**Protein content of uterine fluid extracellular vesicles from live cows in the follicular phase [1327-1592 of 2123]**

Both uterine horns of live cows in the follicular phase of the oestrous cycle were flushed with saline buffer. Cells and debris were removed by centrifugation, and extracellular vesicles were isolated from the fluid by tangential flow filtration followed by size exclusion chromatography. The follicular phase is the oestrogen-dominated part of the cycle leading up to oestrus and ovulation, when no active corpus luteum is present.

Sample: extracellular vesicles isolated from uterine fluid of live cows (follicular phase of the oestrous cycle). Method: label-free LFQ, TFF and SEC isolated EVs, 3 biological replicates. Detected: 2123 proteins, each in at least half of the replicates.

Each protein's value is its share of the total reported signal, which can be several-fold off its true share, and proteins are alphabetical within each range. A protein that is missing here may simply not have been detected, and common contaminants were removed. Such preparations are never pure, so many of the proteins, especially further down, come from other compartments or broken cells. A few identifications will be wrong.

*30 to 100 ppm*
• A0A3Q1LRG2
• A0A3Q1M7W7 Major allergen I polypeptide chain 1-like
• A0A3Q1ME55
• A0A3Q1MNN6
• A0A3S5ZPE0
• ABCC1 Multidrug resistance-associated protein 1 [Q8HXQ5]
• ABCE1 ATP-binding cassette sub-family E member 1 [A4IFE6]
• ABCF2 ATP-binding cassette sub-family F member 2 [Q2KJA2]
• ACSL5 Long-chain-fatty-acid--CoA ligase [Q1LZF6]
• ACSS2 Acetyl-coenzyme A synthetase, cytoplasmic [A7YWF1]
• ACTR1B Beta-centractin [A4IFE3]
• AK9 Adenylate kinase 9 [F1MUF5]
• AKAP7 A-kinase anchoring protein 7 [A0A3Q1MDW0]
• ANKMY2 Ankyrin repeat and MYND domain-containing protein 2 [Q0VCS9]
• ANO6 Anoctamin [A0A3Q1MUY3]
• AOX1 Aldehyde oxidase 1 [P48034]
• AP1G2 AP-1 complex subunit gamma [F6QYT8]
• AP3D1 AP-3 complex subunit delta-1 [Q865S1]
• APOC4 Apolipoprotein C-IV [Q3SYR5]
• APPL2 DCC-interacting protein 13-beta [Q1RMW4]
• ARHGEF1 Rho guanine nucleotide exchange factor 1 [A0A3Q1NB40]
• ARHGEF2 Rho guanine nucleotide exchange factor 2 [A0A3Q1LNZ7]
• ARL1 ADP-ribosylation factor-like protein 1 [Q2YDM1]
• ARL15 ADP-ribosylation factor-like protein 15 [Q5EA19]
• ARL2 ADP-ribosylation factor-like protein 2 [Q2TA37]
• ARL8B ADP-ribosylation factor-like protein 8B [Q2KI07]
• ATP1B3 Sodium/potassium-transporting ATPase subunit beta-3 [Q3T0C6]
• ATP5F1A ATP synthase F(1) complex subunit alpha, mitochondrial [P19483]
• ATP5F1B ATP synthase F(1) complex catalytic subunit beta, mitochondrial [P00829]
• ATP6V0D1 V-type proton ATPase subunit d 1 [P61420]
• ATP6V1H V-type proton ATPase subunit H [O46563]
• BAG6 Large proline-rich protein BAG6 [F1MY28]
• BCNT2 Bucentaur-2 [F1MS40]
• BOLA-DQA1 BOLA-DQA1 protein [A6H6Y1]
• CAD Multifunctional protein CAD [F1MVC0]
• CARM1 Histone-arginine methyltransferase CARM1 [F1MBG0]
• CARMIL1 Capping protein regulator and myosin 1 linker 1 [F1MMJ6]
• CAST Calpastatin [A0A3Q1M6S3]
• CATHL1 Cathelicidin-1 [P22226]
• CCAR2 Cell cycle and apoptosis regulator 2 [E1B9H3]
• CCNY CCNY protein [A6QQM1]
• CCNYL1 Cyclin Y like 1 [E1BBI6]
• CFI Complement factor I [A0A3Q1M2A8]
• CHD4 Chromodomain-helicase-DNA-binding protein 4 [F1N3F6]
• CHMP2B Charged multivesicular body protein 2b [Q3SX42]
• CHORDC1 Cysteine and histidine-rich domain-containing protein 1 [Q29RL2]
• CLHC1 Clathrin heavy chain linker domain-containing protein 1 [A6QNQ2]
• CMAS N-acylneuraminate cytidylyltransferase [Q3SZM5]
• CMTM7 CKLF-like MARVEL transmembrane domain containing 7 [Q1JQ95]
• COL18A1 COL18A1 protein [A8E654]
• COMT Catechol O-methyltransferase [A7MBI7]
• COPG2 Coatomer subunit gamma-2 [A2VE21]
• COPS5 COP9 signalosome complex subunit 5 [F1MBP8]
• COPS6 COP9 signalosome complex subunit 6 [A6QQ21]
• CORO1A Coronin-1A [Q92176]
• COX4I1 Cytochrome c oxidase subunit 4 isoform 1, mitochondrial [P00423]
• CSNK2A1 Casein kinase II subunit alpha [P68399]
• CTPS2 CTP synthase 2 [Q1RMS2]
• CUL4A Cullin 4A [F1N3S4]
• CYRIB CYFIP-related Rac1 interactor B [Q2KJI3]
• DAG1 Dystroglycan 1 [O18738]
• DDT D-dopachrome decarboxylase [A5PK65]
• DDX19A ATP-dependent RNA helicase DDX19A [Q3ZBV2]
• DDX39A Spliceosome RNA helicase DDX39B [Q5E970]
• DERA Deoxyribose-phosphate aldolase [Q3T0V9]
• DHRS11 Dehydrogenase/reductase SDR family member 11 [Q3ZBV9]
• DRG1 Developmentally-regulated GTP-binding protein 1 [Q3MHP5]
• DSG2 Desmoglein 2 [A0A3Q1MKM2]
• EDC4 Enhancer of mRNA-decapping protein 4 [E1BJH1]
• EIF2A Eukaryotic translation initiation factor 2A [A0A3Q1M2B7]
• EIF3D Eukaryotic translation initiation factor 3 subunit D [Q3T122]
• EIF5 Eukaryotic translation initiation factor 5 [F1N0F7]
• EIF5B Eukaryotic translation initiation factor 5B [F1N6Y7]
• ELAVL1 ELAV-like protein [Q3ZCE2]
• ENOPH1 Enolase-phosphatase E1 [Q0VD27]
• EPHB4 Ephrin type-B receptor 4 [E1BIE4]
• EPHX2 Epoxide hydrolase 2 [F6QS88]
• ERP29 Endoplasmic reticulum resident protein 29 [P81623]
• ESD S-formylglutathione hydrolase [Q08E20]
• F1MN33
• F1N0I9
• F1N365
• F2Z4F5
• F6RJ01 Trans-golgi network protein 2
• FADD FAS-associated death domain protein [Q645M6]
• FCSK L-fucose kinase [A6QP44]
• FDFT1 Squalene synthase [Q32KR6]
• FHL2 Four and a half LIM domains protein 2 [Q2KI95]
• FN3KRP protein-ribulosamine 3-kinase [Q0P592]
• FUS RNA-binding protein FUS [Q28009]
• GANAB Neutral alpha-glucosidase AB [A0A3Q1LZU8]
• GBA1 Lysosomal acid glucosylceramidase [Q2KHZ8]
• GCN1 GCN1 activator of EIF2AK4 [F1MZT7]
• GET3 ATPase GET3 [A5PJI5]
• GLG1 Golgi apparatus protein 1 [E1BDY3]
• GMPPA Mannose-1-phosphate guanylyltransferase regulatory subunit alpha [E1BEN4]
• GNB4 G protein subunit beta 4 [A5PKD6]
• GNL1 Guanine nucleotide-binding protein-like 1 [A5PJR9]
• GNPDA1 Glucosamine-6-phosphate deaminase 1 [A4FV08]
• GOLPH3 Golgi phosphoprotein 3 [Q1RMW9]
• GPS1 COP9 signalosome complex subunit 1 [A0A3Q1ME43]
• GPX4 Phospholipid hydroperoxide glutathione peroxidase [Q9N2J2]
• GRB2 Growth factor receptor-bound protein 2 [Q3T0F9]
• GSR Glutathione reductase [E1BKZ1]
• GSTM3 Glutathione S-transferase [Q2KIV8]
• H1-0 Histone H1.0 [Q0IIJ2]
• HARS1 Histidine--tRNA ligase, cytoplasmic [Q2KI84]
• HGS Hepatocyte growth factor-regulated tyrosine kinase substrate [Q0V8S0]
• HID1 Chromosome 17 open reading frame 28 ortholog [Q08E22]
• HIP1R Huntingtin-interacting protein 1-related protein [F1MUI0]
• HM13 Histocompatibility minor 13 [A0A3Q1M7Q7]
• HNRNPA1 Heterogeneous nuclear ribonucleoprotein A1 [P09867]
• HPRT1 Hypoxanthine-guanine phosphoribosyltransferase [Q3SZ18]
• HSPB6 Heat shock protein beta-6 [Q148F8]
• IPO9 Importin 9 [G5E567]
• ITCH E3 ubiquitin-protein ligase [A0A3Q1LR68]
• ITFG1 Integrin alpha FG-GAP repeat containing 1 [Q2TBX9]
• ITPA Inosine triphosphate pyrophosphatase [Q2KIC5]
• KLC4 Kinesin light chain 4 [Q2HJJ0]
• KPNA3 Importin subunit alpha [A0A3Q1MUS6]
• KPNA6/KPNA1 Importin subunit alpha-7 [Q0V7M0]
• LAMC1 Laminin subunit gamma-1 [F1MD77]
• LAMTOR1 Ragulator complex protein LAMTOR1 [Q3T0D8]
• LGALS9 Galectin-9 [Q3MHZ8]
• LIMS1 LIM and senescent cell antigen-like-containing domain protein [A0A3Q1LYV8]
• LLGL2 LLGL scribble cell polarity complex component 2 [F1N3Z3]
• LOC509283 E3 ubiquitin-protein ligase RNF213 [A0A3Q1MC10]
• LOC522479 Serpin domain-containing protein [A0A3Q1LTS9]
• LOC768255 AIG1-type G domain-containing protein [A0A3Q1MAF9]
• LRRC47 Leucine-rich repeat-containing protein 47 [A0A3S5ZP87]
• LSR Lipolysis stimulated lipoprotein receptor [A0A3Q1MSQ4]
• LY6G6E Lymphocyte antigen 6 complex locus G6E [A2VDW0]
• MAT2B Methionine adenosyltransferase 2 subunit beta [Q29RI9]
• MCTS1 Malignant T-cell-amplified sequence 1 [Q2KIE4]
• METAP2 Methionine aminopeptidase 2 [Q3ZC89]
• MSH2 DNA mismatch repair protein Msh2 [Q3MHE4]
• MSTN Growth/differentiation factor 8 [O18836]
• MVB12A Multivesicular body subunit 12A [Q3T0N1]
• MVD Diphosphomevalonate decarboxylase [Q0P570]
• MX1 Interferon-induced GTP-binding protein Mx1 [P79135]
• MYO5B Unconventional myosin-Vb [F1MMQ6]
• NAMPT Nicotinamide phosphoribosyltransferase [F1MJ80]
• NDRG1 Protein NDRG1 [Q3SYX0]
• NPL N-acetylneuraminate lyase [Q29RY9]
• NSF Vesicle-fusing ATPase [F1MZU2]
• NUCB1 Nucleobindin-1 [Q0P569]
• OSTF1 Osteoclast-stimulating factor 1 [Q8MJ50]
• PA2G4 Proliferation-associated protein 2G4 [Q3ZBH5]
• PAK1 Serine/threonine-protein kinase PAK 1 [Q08E52]
• PALM2 Paralemmin 2 [F1N1T3]
• PARVA Parvin alpha [F6QTA8]
• PCYOX1 Prenylcysteine oxidase 1 [F1N2K1]
• PDLIM5 PDZ and LIM domain 5 [A0A3Q1MJ74]
• PDXDC1 Pyridoxal-dependent decarboxylase domain-containing protein 1 [A7MBC2]
• PELP1 Proline, glutamate and leucine rich protein 1 [E1BDV5]
• PEPD Xaa-Pro dipeptidase [A0A3Q1NGC5]
• PGLYRP2 Peptidoglycan recognition protein 1 [E1BH94]
• PGM1 Phosphoglucomutase-1 [Q08DP0]
• PGM3 Phosphoacetylglucosamine mutase [F1MS56]
• PGRMC2 Membrane-associated progesterone receptor component 1 [F6QJJ8]
• PI4KA Phosphatidylinositol 4-kinase alpha [O02811]
• PICALM Phosphatidylinositol binding clathrin assembly protein [A0A3Q1N8I6]
• PKP1 Plakophilin-1 [Q28161]
• PLCB4 1-phosphatidylinositol 4,5-bisphosphate phosphodiesterase beta-4 [Q07722]
• PLET1 Placenta-expressed transcript 1 protein [A5D7U1]
• PMVK Phosphomevalonate kinase [Q2KIU2]
• PON2 Serum paraoxonase/arylesterase 2 [Q58DS7]
• POR NADPH--cytochrome P450 reductase [Q3SYT8]
• PPCS Phosphopantothenate--cysteine ligase [A0A3S5ZP75]
• PPP3CA Protein phosphatase 3 catalytic subunit alpha [P48452]
• PRKD2 Serine/threonine-protein kinase [F1MIA2]
• PRMT1 type I protein arginine methyltransferase [F6RFE5]
• PRMT5 Protein arginine N-methyltransferase 5 [A7YW45]
• PRNP Major prion protein [P10279]
• PROS1 Vitamin K-dependent protein S [P07224]
• PRPS1L1 Ribose-phosphate pyrophosphokinase 1 [F1MBV2]
• PSMB5 Proteasome subunit beta type-5 [Q32KL2]
• PSMD8 26S proteasome non-ATPase regulatory subunit 8 [Q3SYT7]
• PSMD9 26S proteasome non-ATPase regulatory subunit 9 [Q3SZ19]
• PTPN1 Tyrosine-protein phosphatase non-receptor type [A6QQN2]
• PTPRC protein-tyrosine-phosphatase [F1MJS9]
• PTPRF Receptor-type tyrosine-protein phosphatase F [A7MBJ4]
• PUF60 Poly(U)-binding-splicing factor PUF60 [Q2HJG2]
• PURB Purine rich element binding protein B [A0A3Q1MCZ1]
• PWP1 Periodic tryptophan protein 1 homolog [Q2HJ56]
• PYGB Glycogen phosphorylase, brain form [Q3B7M9]
• QTRT1 Queuine tRNA-ribosyltransferase catalytic subunit 1 [F1MCU6]
• RAB5A Ras-related protein Rab-5A [Q0IIG7]
• RBM39 RNA binding motif protein 39 [A0A3Q1LWZ4]
• RBP4 Retinol-binding protein 4 [P18902]
• RHBDL2 Rhomboid-related protein 2 [A6QPK1]
• RHEB GTP-binding protein Rheb [Q56JV3]
• RHOD Ras homolog family member D [F1N7C7]
• RIPOR1 RHO family interacting cell polarization regulator 1 [A0A3Q1N996]
• ROCK1 Rho-associated protein kinase 1 [Q8MIT6]
• RPS6KA3 Ribosomal protein S6 kinase [A0A3Q1LHD8]
• RTN1 Reticulon [E1BP30]
• SAE1 SUMO-activating enzyme subunit 1 [A2VE14]
• SAFB SAFB protein [A5PJP2]
• SEC24D SEC24 homolog D, COPII coat complex component [F1MV07]
• SEC61A1 Protein transport protein Sec61 subunit alpha isoform 1 [Q5EA68]
• SET SET nuclear oncogene [Q2TBR3]
• SF3B1 Splicing factor 3B subunit 1 [F1MX61]
• SF3B3 Splicing factor 3B subunit 3 [A0JN52]
• SFN 14-3-3 protein sigma [Q0VC36]
• SFPQ Splicing factor proline and glutamine rich [E1BQ37]
• SGTA Small glutamine-rich tetratricopeptide repeat-containing protein alpha [Q32LM2]
• SH3GL1 Endophilin-A2 [Q2KJA1]
• SIRPA Signal regulatory protein alpha [A0A3Q1LRX3]
• SLC16A11 Monocarboxylate transporter 11 [G3MZ44]
• SLC25A3 Solute carrier family 25 member 3 [P12234]
• SLC30A1 Solute carrier family 30 member 1 [E1BN60]
• SLC39A2 Solute carrier family 39 member 2 [E1BEU4]
• SLC3A2 Solute carrier family 3 member 2 [F1N2B5]
• SLC44A3 Choline transporter-like protein 3 [A5PK40]
• SLC4A4 Electrogenic sodium bicarbonate cotransporter 1 [Q9GL77]
• SMAD2 Mothers against decapentaplegic homolog 2 [Q1W668]
• SNRNP200 U5 small nuclear ribonucleoprotein 200 kDa helicase [E1BH78]
• SNRPB/SNRPN Small nuclear ribonucleoprotein-associated protein B' [Q58DW4]
• SNRPG Small nuclear ribonucleoprotein G [Q3ZBL0]
• SNX1 Sorting nexin-1 [Q05B62]
• SNX12 SNX12 protein [A6QR61]
• SNX3 Sorting nexin-3 [Q1RMH8]
• SPCS3 Signal peptidase complex subunit 3 [Q3SZU5]
• SPTLC2 serine C-palmitoyltransferase [A5PKM3]
• SRSF2 Serine/arginine-rich splicing factor 2 [Q3MHR5]
• SSRP1 FACT complex subunit SSRP1 [A6QQT5]
• STAMBP STAM-binding protein [Q17QR2]
• STAP2 Signal transducing adaptor family member 2 [Q3ZCE1]
• STAU1 Double-stranded RNA-binding protein Staufen homolog 1 [F1MH34]
• STMN1 Stathmin [Q3T0C7]
• STT3A Dolichyl-diphosphooligosaccharide--protein glycosyltransferase subunit STT3A [Q2KJI2]
• SUPT16H FACT complex subunit [E1BNP8]
• SYNGR1 Synaptogyrin 1 [Q3SZ33]
• SYTL4 Synaptotagmin-like protein 4 [A0A3Q1N960]
• TBCB Tubulin-folding cofactor B [Q5E951]
• TBCD Tubulin-specific chaperone D [Q28205]
• TFRC Transferrin receptor protein 1 [E1BIG6]
• THBS1 Thrombospondin-1 [Q28178]
• THRAP3 Thyroid hormone receptor associated protein 3 [A0A3Q1NI32]
• TM9SF2 Transmembrane 9 superfamily member [F1N672]
• TM9SF3 Transmembrane 9 superfamily member [E1BMF1]
• TMED5 Transmembrane emp24 domain-containing protein 5 [Q2KJ84]
• TMEM263 Transmembrane protein 263 [Q3SYV1]
• TMEM43 TMEM43 protein [A6QQR5]
• TMOD3 Tropomodulin 3 [A0A3Q1LL62]
• TNFAIP8 Tumor necrosis factor alpha-induced protein 8 [A4IF78]
• TRAPPC3 Trafficking protein particle complex subunit [A0A3Q1MU14]
• TRIOBP TRIO and F-actin binding protein [Q2KHZ0]
• TSPAN15 Tetraspanin-15 [Q1JQA4]
• TSTD1 Thiosulfate sulfurtransferase like domain containing 1 [F1MW03]
• UAP1 UDP-N-acetylhexosamine pyrophosphorylase [F1MJP7]
• UBQLN1 Ubiquilin 1 [F1N1A3]
• UBR4 Ubiquitin protein ligase E3 component n-recognin 4 [E1BHT5]
• UCHL3 Ubiquitin carboxyl-terminal hydrolase isozyme L3 [Q2TBG8]
• UNC45A Protein unc-45 homolog A [F6PRQ6]
• UPF1 Regulator of nonsense transcripts 1 [E1BEK9]
• USP9X ubiquitinyl hydrolase 1 [G5E630]
• VAMP7 Vesicle-associated membrane protein 7 [Q17QI5]
• VAPB Vesicle-associated membrane protein-associated protein B [A2VDZ9]
• VIM Vimentin [P48616]
• VPS26A Vacuolar protein sorting-associated protein 26A [Q0VD53]
• VPS4A vesicle-fusing ATPase [G3X8E2]
• XPNPEP1 Xaa-Pro aminopeptidase 1 [Q1JPJ2]
• XPO7 XPO7 protein [A1A4I8]
• ZNRF2 E3 ubiquitin-protein ligase ZNRF2 [A5PKM1]